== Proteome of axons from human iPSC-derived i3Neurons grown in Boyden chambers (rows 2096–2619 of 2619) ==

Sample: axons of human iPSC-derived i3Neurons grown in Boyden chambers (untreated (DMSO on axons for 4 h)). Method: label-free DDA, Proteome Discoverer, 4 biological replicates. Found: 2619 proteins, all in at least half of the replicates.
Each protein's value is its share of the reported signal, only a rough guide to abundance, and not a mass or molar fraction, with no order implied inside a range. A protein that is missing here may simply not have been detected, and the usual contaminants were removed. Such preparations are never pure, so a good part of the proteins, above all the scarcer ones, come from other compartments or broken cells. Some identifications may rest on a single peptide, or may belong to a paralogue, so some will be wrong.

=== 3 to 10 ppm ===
- ABCA3
- ABCF3
- ABHD12
- ABI2
- ACAA1
- ACOX1
- ADGRL1
- AGO2
- ANO10
- APOO
- ARMC8
- ARMCX1
- ARMH3
- ASRGL1
- ATE1
- ATG9A
- ATL2
- ATP6AP2
- ATP6V1G2
- ATRN
- ATXN3
- BABAM2
- BAG5
- BCAP29
- BCAR1
- BCAT1
- BID
- BIRC6
- BPGM
- C2CD2L
- C8orf82
- CBX5
- CD36
- CDK14
- CDK5RAP3
- CELSR3
- CEND1
- CEP41
- CERT1
- CHCHD6
- CHD4
- CHMP5
- CHN1
- CLIP3
- CLPB
- CLPTM1L
- CLTB
- CLUH
- CNTNAP5
- COASY
- COL6A1
- COMMD9
- COPS7A
- COPS8
- COX7A2L
- CPPED1
- CPSF7
- CPVL
- CTBP2
- CYB5A
- CYLD
- DAB1
- DAP3
- DDHD1
- DDX42
- DGLUCY
- DISP2
- DNAJC10
- DOLPP1
- DOP1A
- DSP
- EFNA3
- EIF2B5
- EIF3G
- EIF4G3
- EPB41L2
- EPB41L5
- EPHB3
- ERH
- EXD2
- EXOG
- FAM210B
- FAM98B
- FBLL1
- FBXL16
- FOCAD
- FUCA1
- GABBR1
- GALC
- GFM2
- GGA1
- GIGYF2
- GLDC
- GLMN
- GLRX5
- GM2A
- GNA12
- GORASP2
- GPAT4
- GPC1
- GRPEL1
- GTF2F1
- HARS2
- HDDC2
- HEATR6
- HEXA
- HEXB
- HIGD1A
- HINT2
- HNRNPLL
- HSD17B7
- HTRA2
- ICMT
- IFT27
- IMPDH1
- INPP1
- KCMF1
- KIF1B
- KPNA1
- LACTB
- LAMTOR2
- LMAN2
- LOXL1
- LSM2
- LSM3
- LSM5
- LYRM7
- LYZ
- LZIC
- MACROD1
- MARK2
- MCAM
- MCCC1
- MICOS10
- MLYCD
- MOB4
- MRPL39
- MRPL4
- MRPS5
- MRPS9
- MT-CO1
- MTMR7
- MVP
- MYCBP2
- MYO1C
- MYO1D
- NAA25
- NCLN
- NDUFB1
- NDUFB5
- NDUFS4
- NELL2
- NGFR
- NMT1
- NPDC1
- NRXN2
- NUDT5
- NUP205
- NXF1
- PACS2
- PC
- PCDHB2
- PCDHGB6
- PDCD10
- PDCD5
- PDE12
- PDE6D
- PDP1
- PELO
- PI4K2A
- PICK1
- PIGS
- PIP4K2C
- PIP4P1
- PITPNM1
- PITPNM2
- PLCB4
- PLPBP
- PLSCR3
- PLXNA2
- PODXL2
- POGLUT1
- POLR2B
- POLR2H
- POMK
- PPFIA2
- PPIL1
- PRPF40A
- PRPSAP1
- PSME3
- PSMF1
- PTK2
- PTPRF
- PTPRN2
- PUF60
- RAB4A
- RAB4B
- RBM25
- REEP2
- RETREG2
- RHBDD2
- RHEB
- ROCK2
- ROGDI
- RPL35
- RPS17
- RPS26
- SAFB2
- SARNP
- SCAI
- SCD
- SCYL1
- SDCBP
- SDF2
- SEC23IP
- SEZ6L2
- SKIC2
- SLC17A6
- SLC17A8
- SLC18A3
- SLC30A9
- SLC39A7
- SLC44A2
- SLC8A1
- SLIRP
- SLK
- SMARCE1
- SMC1A
- SNF8
- SNX1
- SNX18
- SNX9
- SPAST
- SPG7
- SPNS1
- SRP14
- SRP9
- SSR1
- STK24
- STK32C
- STT3B
- STX2
- SVIP
- TACC2
- TAGLN2
- TBC1D19
- TBC1D9B
- TBRG4
- TLN1
- TMEM41B
- TMEM50A
- TMEM63B
- TMOD3
- TMX3
- TOM1
- TOR1A
- TPP1
- TRAPPC6B
- TRAPPC8
- TSC22D1
- UBA5
- UBE3C
- UBFD1
- UFD1
- UNC13B
- UQCRQ
- UROD
- USP12
- VAV2
- VPS50
- WDFY1
- WWP2
- XAB2
- XRN2
- YARS2
- ZPR1
- ZW10

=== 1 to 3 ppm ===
- AARS2
- ABCB10
- ABCD3
- ABI1
- ACTL6B
- ACTN3
- ADAP1
- AGPAT1
- AGRN
- ANAPC7
- AP3M2
- APOE
- ARG2
- ARHGEF10L
- ARSA
- ASAP1
- ASCC3
- ASTN1
- ATG7
- ATP13A1
- ATXN2L
- B4GAT1
- BCAS3
- BPHL
- BUB3
- CAMSAP2
- CCDC47
- CERS6
- CHID1
- CLPX
- CLSTN3
- CNNM2
- CPT1C
- CRNKL1
- CTSA
- CUL4A
- DAZAP1
- DCUN1D1
- DDX50
- DHODH
- DHX38
- DNAJA3
- DPAGT1
- DPM1
- DPY30
- DUT
- DYNLL2
- EIF3K
- ERAP1
- FAM120B
- FAM169A
- FAM98A
- FBXL18
- FBXW11
- FIG4
- FRY
- FTO
- FUBP3
- GPAA1
- GPR89B
- GPRASP2
- GSTZ1
- GTF3C4
- GUK1
- HDGFL3
- HEATR5B
- HIKESHI
- HMGB3
- HTATSF1
- IRF2BPL
- ISOC2
- ITGA3
- ITM2B
- JAM3
- KCND2
- KDELR2
- LDAH
- LIG3
- LINGO1
- LRFN3
- LRRC15
- MAIP1
- MAP3K7
- MAPK12
- MDP1
- ME1
- MFGE8
- MINK1
- MINPP1
- MRPS30
- MRPS31
- MSH2
- MTFR1L
- MTMR14
- MYL6B
- MYO5B
- NASP
- NDUFB4
- NDUFB8
- NEK9
- NELFE
- NOL6
- NPTX2
- NRXN1
- NSUN2
- NUP160
- NUP188
- NUP62
- PBDC1
- PDZD11
- PHF24
- PIGT
- PIK3R4
- PLGRKT
- POLDIP2
- POLR2E
- POTEF
- PPM1G
- PPT1
- PREB
- PREPL
- PRKAG2
- PRPF4
- PTPRD
- PTRH2
- PWP2
- PXDN
- RAB12
- RANBP3
- RAP2B
- RARS2
- RBM28
- RBM3
- RCC2
- REEP6
- RER1
- RNF170
- RPL31
- RPL38
- RPS21
- RTRAF
- SDK1
- SEC13
- SEC16A
- SEC61A1
- SEMA4A
- SF1
- SGPL1
- SLC1A5
- SMARCA4
- SMC3
- SMPD3
- SORBS2
- SPTLC1
- SRPK2
- SSBP3
- SSR4
- SUPT5H
- SYAP1
- TAMM41
- TBC1D5
- TGFBRAP1
- THNSL1
- TIA1
- TM9SF4
- TMEM132E
- TMEM167A
- TMEM245
- TMEM259
- TMEM65
- TRAPPC11
- TRAPPC5
- TTI1
- U2AF1
- UPF2
- UQCC1
- USP10
- VPS26C
- WASF2
- WDR11
- WDR6
- XPO6
- YIPF5
- ZC3H7B
- ZFR

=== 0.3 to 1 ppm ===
- AAR2
- ACSL6
- AIMP1
- ALG1
- AMFR
- ASH2L
- ATP5MC1
- BCKDK
- CAMKV
- CC2D1A
- COX11
- CPT1A
- CSTF3
- DAGLB
- DDRGK1
- DNAJC19
- DNMT3A
- EHBP1
- EPHX2
- EXOSC4
- FAM20B
- GNPAT
- GOLM1
- IKBIP
- IPO8
- KRT87P
- LGALS3BP
- LIN7B
- LMAN2L
- LNPEP
- LRRFIP2
- MAGI1
- MANBA
- MGST1
- MLLT11
- NCOA5
- NDE1
- NOP2
- NTMT1
- NUP133
- NUP98
- PPP1R14B
- PRORP
- PSMG1
- PYCR2
- RAD21
- RASA2
- SEL1L
- SLC16A2
- SLC22A17
- SLC33A1
- SRRM2
- STAG2
- STX18
- SYNE2
- THOC2
- TOR1B
- USP19
- VEZT
- WASHC2C
- XRCC1

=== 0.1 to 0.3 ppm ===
- TRRAP